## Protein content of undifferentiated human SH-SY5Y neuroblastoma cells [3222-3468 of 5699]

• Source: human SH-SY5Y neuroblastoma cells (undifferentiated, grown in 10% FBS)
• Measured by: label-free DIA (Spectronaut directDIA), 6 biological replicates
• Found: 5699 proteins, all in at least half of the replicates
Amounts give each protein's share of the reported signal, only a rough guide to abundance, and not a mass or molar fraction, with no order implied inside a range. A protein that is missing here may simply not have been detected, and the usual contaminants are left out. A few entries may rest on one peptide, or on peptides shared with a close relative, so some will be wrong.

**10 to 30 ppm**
• A0A8I5KWQ7 (FERM domain-containing protein)
• AAMDC (Mth938 domain-containing protein) [Q9H7C9]
• ABCB6 (ATP-binding cassette sub-family B member 6) [Q9NP58]
• ABCC1 (Multidrug resistance-associated protein 1) [P33527]
• ABHD10 (Palmitoyl-protein thioesterase ABHD10, mitochondrial) [Q9NUJ1]
• ABHD14B (Putative protein-lysine deacylase ABHD14B) [Q96IU4]
• ACD (Adrenocortical dysplasia protein homolog) [Q96AP0]
• ACO1 (Cytoplasmic aconitate hydratase) [P21399]
• ACTR1B (Beta-centractin) [P42025]
• ADO (2-aminoethanethiol dioxygenase) [Q96SZ5]
• AFAP1 (Actin filament-associated protein 1) [Q8N556]
• AFDN (Afadin) [J3KN01]
• AKT1S1 (Proline-rich AKT1 substrate 1) [Q96B36]
• ALDH3A2 (Aldehyde dehydrogenase family 3 member A2) [P51648]
• ALKBH5 (RNA demethylase ALKBH5) [Q6P6C2]
• ARF6 (ADP-ribosylation factor 6) [P62330]
• ARFIP2 (Arfaptin-2) [P53365]
• ARL6IP1 (ADP-ribosylation factor-like protein 6-interacting protein 1) [Q15041]
• ASAP1 (Arf-GAP with SH3 domain, ANK repeat and PH domain-containing protein 1) [Q9ULH1]
• ASCC2 (Activating signal cointegrator 1 complex subunit 2) [Q9H1I8]
• ASCC3 (Activating signal cointegrator 1 complex subunit 3) [Q8N3C0]
• ASPH (Aspartyl/asparaginyl beta-hydroxylase) [Q12797]
• ASRGL1 (Isoaspartyl peptidase/L-asparaginase) [Q7L266]
• ATG3 (Ubiquitin-like-conjugating enzyme ATG3) [Q9NT62]
• ATG7 (Ubiquitin-like modifier-activating enzyme ATG7) [O95352]
• ATP6AP1 (V-type proton ATPase subunit S1) [Q15904]
• AURKB (Aurora kinase B) [Q96GD4]
• B2M (Beta-2-microglobulin) [P61769]
• B3GLCT (Beta-1,3-glucosyltransferase) [Q6Y288]
• BLOC1S1 (Biogenesis of lysosome-related organelles complex 1 subunit 1) [P78537]
• BMS1 (Ribosome biogenesis protein BMS1 homolog) [Q14692]
• BORCS5 (BLOC-1-related complex subunit 5) [Q969J3]
• BRAT1 (Integrator complex assembly factor BRAT1) [Q6PJG6]
• BRD8 (Bromodomain-containing protein 8) [Q9H0E9]
• BRMS1L (Breast cancer metastasis-suppressor 1-like protein) [Q5PSV4]
• C11orf68 (UPF0696 protein C11orf68) [Q9H3H3]
• CACTIN (Splicing factor Cactin) [Q8WUQ7]
• CADM1 (Cell adhesion molecule 1) [Q9BY67]
• CANT1 (Soluble calcium-activated nucleotidase 1) [Q8WVQ1]
• CARS2 (Probable cysteine--tRNA ligase, mitochondrial) [Q9HA77]
• CASK (Peripheral plasma membrane protein CASK) [O14936]
• CAST (Calpastatin) [A0A0C4DGB5]
• CBLL1 (E3 ubiquitin-protein ligase Hakai) [Q75N03]
• CBR4 (3-oxoacyl-[acyl-carrier-protein] reductase) [Q8N4T8]
• CBX2 (Chromobox protein homolog 2) [Q14781]
• CDKN2AIP (CDKN2A-interacting protein) [Q9NXV6]
• CHAF1A (Chromatin assembly factor 1 subunit A) [Q13111]
• CIAO2A (Cytosolic iron-sulfur assembly component 2A) [Q9H5X1]
• CIZ1 (Cip1-interacting zinc finger protein) [F5H2X7]
• COA7 (Cytochrome c oxidase assembly factor 7) [Q96BR5]
• COG6 (Conserved oligomeric Golgi complex subunit 6) [Q9Y2V7]
• COG7 (Conserved oligomeric Golgi complex subunit 7) [P83436]
• COLEC11 (Collectin-11) [Q9BWP8]
• COTL1 (Coactosin-like protein) [Q14019]
• CPXM1 (Probable carboxypeptidase X1) [Q96SM3]
• CTNNA2 (Catenin alpha-2) [P26232]
• CTSF (Cathepsin F) [Q9UBX1]
• CWC22 (Pre-mRNA-splicing factor CWC22 homolog) [Q9HCG8]
• DAD1 (Dolichyl-diphosphooligosaccharide--protein glycosyltransferase subunit DAD1) [P61803]
• DAXX (Death domain-associated protein 6) [Q9UER7]
• DCAF16 (DDB1- and CUL4-associated factor 16) [Q9NXF7]
• DDA1 (DET1- and DDB1-associated protein 1) [Q9BW61]
• DDX54 (ATP-dependent RNA helicase DDX54) [Q8TDD1]
• DHCR24 (Delta(24)-sterol reductase) [Q15392]
• DHCR7 (7-dehydrocholesterol reductase) [Q9UBM7]
• DHX36 (ATP-dependent DNA/RNA helicase DHX36) [Q9H2U1]
• DNAJC11 (DnaJ homolog subfamily C member 11) [Q9NVH1]
• DNAJC6 (Auxilin) [O75061]
• DNMT1 (DNA (cytosine-5)-methyltransferase 1) [P26358]
• DPM3 (Dolichol-phosphate mannosyltransferase subunit 3) [Q9P2X0]
• DTX3 (Probable E3 ubiquitin-protein ligase DTX3) [Q8N9I9]
• EBP (3-beta-hydroxysteroid-Delta(8),Delta(7)-isomerase) [Q15125]
• EIF2B4 (Translation initiation factor eIF2B subunit delta) [Q9UI10]
• EIF4G3 (Eukaryotic translation initiation factor 4 gamma 3) [A0A0U1RQK7]
• ELAVL2 (ELAV-like protein 2) [Q12926]
• EPB41L1 (Band 4.1-like protein 1) [Q9H4G0]
• EPN2 (Epsin-2) [O95208]
• ERCC6L (DNA excision repair protein ERCC-6-like) [Q2NKX8]
• EXOC3 (Exocyst complex component 3) [O60645]
• FAM162A (Protein FAM162A) [Q96A26]
• FAM168A (Protein FAM168A) [Q92567]
• FANCI (Fanconi anemia group I protein) [Q9NVI1]
• FAR1 (Fatty acyl-CoA reductase 1) [Q8WVX9]
• FHL2 (Four and a half LIM domains protein 2) [Q14192]
• FKBP15 (FK506-binding protein 15) [Q5T1M5]
• FMR1 (Synaptic functional regulator FMR1) [A0A087WVL8]
• FN3K (Fructosamine-3-kinase) [Q9H479]
• FOXK2 (Forkhead box protein K2) [Q01167]
• GATB (Glutamyl-tRNA(Gln) amidotransferase subunit B, mitochondrial) [O75879]
• GFM2 (Ribosome-releasing factor 2, mitochondrial) [Q969S9]
• GLIPR2 (Golgi-associated plant pathogenesis-related protein 1) [Q9H4G4]
• GOLPH3 (Golgi phosphoprotein 3) [Q9H4A6]
• GPATCH11 (G patch domain-containing protein 11) [Q8N954]
• GPN1 (GPN-loop GTPase 1) [Q9HCN4]
• GPN3 (GPN-loop GTPase 3) [Q9UHW5]
• GRPEL2 (GrpE protein homolog 2, mitochondrial) [Q8TAA5]
• GSK3B (Glycogen synthase kinase-3 beta) [P49841]
• GTF2F2 (General transcription factor IIF subunit 2) [P13984]
• GTF3C1 (General transcription factor 3C polypeptide 1) [Q12789]
• H6PD (GDH/6PGL endoplasmic bifunctional protein) [O95479]
• HAUS4 (HAUS augmin-like complex subunit 4) [Q9H6D7]
• HEBP1 (Heme-binding protein 1) [Q9NRV9]
• HIF1AN (Hypoxia-inducible factor 1-alpha inhibitor) [Q9NWT6]
• HINT3 (Adenosine 5'-monophosphoramidase HINT3) [Q9NQE9]
• HPF1 (Histone PARylation factor 1) [Q9NWY4]
• HS2ST1 (Heparan sulfate 2-O-sulfotransferase 1) [Q7LGA3]
• HSD17B11 (Estradiol 17-beta-dehydrogenase 11) [Q8NBQ5]
• IRS2 (Insulin receptor substrate 2) [Q9Y4H2]
• ISCA2 (Iron-sulfur cluster assembly 2 homolog, mitochondrial) [Q86U28]
• KATNAL1 (Katanin p60 ATPase-containing subunit A-like 1) [Q9BW62]
• KDM3B (Lysine-specific demethylase 3B) [Q7LBC6]
• L2HGDH (L-2-hydroxyglutarate dehydrogenase, mitochondrial) [Q9H9P8]
• LARP4B (La-related protein 4B) [Q92615]
• LIMD2 (LIM domain-containing protein 2) [Q9BT23]
• LRBA (Lipopolysaccharide-responsive and beige-like anchor protein) [P50851]
• LRCH3 (DISP complex protein LRCH3) [Q96II8]
• LRRFIP2 (Leucine-rich repeat flightless-interacting protein 2) [Q9Y608]
• LUZP1 (Leucine zipper protein 1) [Q86V48]
• MAOB (Amine oxidase [flavin-containing] B) [P27338]
• MAP1A (Microtubule-associated protein 1A) [P78559]
• MAU2 (MAU2 chromatid cohesion factor homolog) [Q9Y6X3]
• MBLAC2 (Acyl-coenzyme A thioesterase MBLAC2) [Q68D91]
• MED20 (Mediator of RNA polymerase II transcription subunit 20) [Q9H944]
• MEIS2 (Homeobox protein Meis2) [O14770]
• METTL13 (eEF1A lysine and N-terminal methyltransferase) [Q8N6R0]
• MGME1 (Mitochondrial genome maintenance exonuclease 1) [Q9BQP7]
• MICOS13 (MICOS complex subunit MIC13) [Q5XKP0]
• MIOS (GATOR2 complex protein MIOS) [Q9NXC5]
• MIPEP (Mitochondrial intermediate peptidase) [Q99797]
• MRPL55 (Large ribosomal subunit protein mL55) [Q7Z7F7]
• MRPL57 (Large ribosomal subunit protein mL63) [Q9BQC6]
• MRPS15 (Small ribosomal subunit protein uS15m) [P82914]
• MSANTD2 (Myb/SANT-like DNA-binding domain-containing protein 2) [Q6P1R3]
• MTCL3 (Microtubule cross-linking factor 3) [Q5TF21]
• MYO5A (Unconventional myosin-Va) [Q9Y4I1]
• NDRG2 (Protein NDRG2) [Q9UN36]
• NDUFB1 (NADH dehydrogenase [ubiquinone] 1 beta subcomplex subunit 1) [O75438]
• NECTIN2 (Nectin-2) [Q92692]
• NEFH (Neurofilament heavy polypeptide) [P12036]
• NIBAN2 (Protein Niban 2) [Q96TA1]
• NIFK (MKI67 FHA domain-interacting nucleolar phosphoprotein) [Q9BYG3]
• NISCH (Nischarin) [Q9Y2I1]
• NKIRAS2 (NF-kappa-B inhibitor-interacting Ras-like protein 2) [Q9NYR9]
• NLE1 (Notchless protein homolog 1) [Q9NVX2]
• NOB1 (RNA-binding protein NOB1) [Q9ULX3]
• NOC3L (Nucleolar complex protein 3 homolog) [Q8WTT2]
• NOL4L (Nucleolar protein 4-like) [Q96MY1]
• NPC1 (NPC intracellular cholesterol transporter 1) [O15118]
• NPTN (Neuroplastin) [Q9Y639]
• NRAS (GTPase NRas) [P01111]
• NRBP1 (Nuclear receptor-binding protein) [Q9UHY1]
• NUDT19 (Acyl-coenzyme A diphosphatase NUDT19) [A8MXV4]
• NUF2 (Kinetochore protein Nuf2) [Q9BZD4]
• OCIAD2 (OCIA domain-containing protein 2) [Q56VL3]
• OSGEPL1 (tRNA N6-adenosine threonylcarbamoyltransferase, mitochondrial) [Q9H4B0]
• OTULIN (Ubiquitin thioesterase otulin) [Q96BN8]
• PBX1 (Pre-B-cell leukemia transcription factor 1) [P40424]
• PCM1 (Pericentriolar material 1 protein) [A0A5H1ZRS1]
• PDCD2 (Programmed cell death protein 2) [Q16342]
• PEX14 (Peroxisomal membrane protein PEX14) [O75381]
• PHF10 (PHD finger protein 10) [Q8WUB8]
• PHF14 (PHD finger protein 14) [O94880]
• PHKB (Phosphorylase b kinase regulatory subunit beta) [Q93100]
• PIP4K2C (Phosphatidylinositol 5-phosphate 4-kinase type-2 gamma) [Q8TBX8]
• PKIG (cAMP-dependent protein kinase inhibitor gamma) [Q9Y2B9]
• PPM1E (Protein phosphatase 1E) [Q8WY54]
• PPP1R10 (Serine/threonine-protein phosphatase 1 regulatory subunit 10) [Q96QC0]
• PRPF38B (Pre-mRNA-splicing factor 38B) [Q5VTL8]
• PTBP3 (Polypyrimidine tract-binding protein 3) [O95758]
• PURA (Transcriptional activator protein Pur-alpha) [Q00577]
• PUS1 (Pseudouridylate synthase 1 homolog) [Q9Y606]
• RBM20 (RNA-binding protein 20) [Q5T481]
• RBM47 (RNA-binding protein 47) [D6RFL5]
• RCN3 (Reticulocalbin-3) [Q96D15]
• RDH11 (Retinol dehydrogenase 11) [Q8TC12]
• RFTN1 (Raftlin) [Q14699]
• RHOG (Rho-related GTP-binding protein RhoG) [P84095]
• RIOX2 (Ribosomal oxygenase 2) [Q8IUF8]
• RNASEH1 (Ribonuclease H1) [O60930]
• RNF113A (E3 ubiquitin-protein ligase RNF113A) [O15541]
• RNGTT (mRNA-capping enzyme) [O60942]
• RNPC3 (RNA-binding region-containing protein 3) [Q96LT9]
• RPP30 (Ribonuclease P protein subunit p30) [P78346]
• RPP40 (Ribonuclease P protein subunit p40) [O75818]
• RPTOR (Regulatory-associated protein of mTOR) [Q8N122]
• RUNDC3A (RUN domain-containing protein 3A) [Q59EK9]
• SDC2 (Syndecan-2) [P34741]
• SDCBP (Syntenin-1) [O00560]
• SDF2 (Stromal cell-derived factor 2) [Q99470]
• SDF4 (45 kDa calcium-binding protein) [Q9BRK5]
• SEC24B (Protein transport protein Sec24B) [O95487]
• SH3GLB1 (Endophilin-B1) [Q9Y371]
• SLC39A14 (Metal cation symporter ZIP14) [Q15043]
• SMC6 (Structural maintenance of chromosomes protein 6) [Q96SB8]
• SMYD5 (Protein-lysine N-trimethyltransferase SMYD5) [Q6GMV2]
• SNAP91 (Clathrin coat assembly protein AP180) [O60641]
• SNCA (Alpha-synuclein) [P37840]
• SPAST (Spastin) [Q9UBP0]
• SPC25 (Kinetochore protein Spc25) [Q9HBM1]
• SPTLC2 (Serine palmitoyltransferase 2) [O15270]
• SRP19 (Signal recognition particle 19 kDa protein) [P09132]
• STAM (Signal transducing adapter molecule 1) [Q92783]
• STARD7 (StAR-related lipid transfer protein 7, mitochondrial) [Q9NQZ5]
• STBD1 (Starch-binding domain-containing protein 1) [O95210]
• STEEP1 (STING ER exit protein) [Q9H5V9]
• STK26 (Serine/threonine-protein kinase 26) [Q9P289]
• STK4 (Serine/threonine-protein kinase 4) [Q13043]
• STRIP1 (Striatin-interacting protein 1) [Q5VSL9]
• SUDS3 (Sin3 histone deacetylase corepressor complex component SDS3) [Q9H7L9]
• SYN1 (Synapsin-1) [P17600]
• SYNRG (Synergin gamma) [Q9UMZ2]
• TAF2 (Transcription initiation factor TFIID subunit 2) [Q6P1X5]
• TBC1D13 (TBC1 domain family member 13) [Q9NVG8]
• TENM3 (Teneurin-3) [Q9P273]
• TENM4 (Teneurin-4) [Q6N022]
• TGIF2LX (Homeobox protein TGIF2LX) [Q8IUE1]
• TMED2 (Transmembrane emp24 domain-containing protein 2) [Q15363]
• TMEM109 (Voltage-gated monoatomic cation channel TMEM109) [Q9BVC6]
• TMEM30A (Cell cycle control protein 50A) [Q9NV96]
• TMLHE (Trimethyllysine dioxygenase, mitochondrial) [Q9NVH6]
• TMSB15A/TMSB15B (Thymosin beta-15A) [P0CG34]
• TOE1 (Target of EGR1 protein 1) [Q96GM8]
• TOM1L2 (TOM1-like protein 2) [Q6ZVM7]
• TOP2A (DNA topoisomerase 2-alpha) [P11388]
• TOR1AIP2 (Torsin-1A-interacting protein 2) [Q8NFQ8]
• TPX2 (Targeting protein for Xklp2) [Q9ULW0]
• TRAPPC2L (Trafficking protein particle complex subunit 2-like protein) [Q9UL33]
• TRIP10 (Cdc42-interacting protein 4) [Q15642]
• TSEN34 (tRNA-splicing endonuclease subunit Sen34) [Q9BSV6]
• TSPAN6 (Tetraspanin-6) [O43657]
• TSR2 (Pre-rRNA-processing protein TSR2 homolog) [Q969E8]
• TSTD1 (Thiosulfate:glutathione sulfurtransferase) [Q8NFU3]
• URB2 (Unhealthy ribosome biogenesis protein 2 homolog) [Q14146]
• USP42 (Ubiquitin carboxyl-terminal hydrolase 42) [Q9H9J4]
• VAMP3 (Vesicle-associated membrane protein 3) [Q15836]
• VKORC1 (Vitamin K epoxide reductase complex subunit 1) [Q9BQB6]
• VPS36 (Vacuolar protein-sorting-associated protein 36) [Q86VN1]
• VPS37B (Vacuolar protein sorting-associated protein 37B) [Q9H9H4]
• VTI1B (Vesicle transport through interaction with t-SNAREs homolog 1B) [Q9UEU0]
• WASHC2C/WASHC2A (WASH complex subunit 2C) [Q9Y4E1]
• WASHC3 (WASH complex subunit 3) [Q9Y3C0]
• WDR45 (WD repeat domain phosphoinositide-interacting protein 4) [A0A0U1RQG6]
• WDR81 (WD repeat-containing protein 81) [Q562E7]
• YTHDC2 (3'-5' RNA helicase YTHDC2) [Q9H6S0]
• ZC3H13 (Zinc finger CCCH domain-containing protein 13) [Q5T200]
• ZMYM3 (Zinc finger MYM-type protein 3) [Q14202]
• ZNF14 (Zinc finger protein 14) [P17017]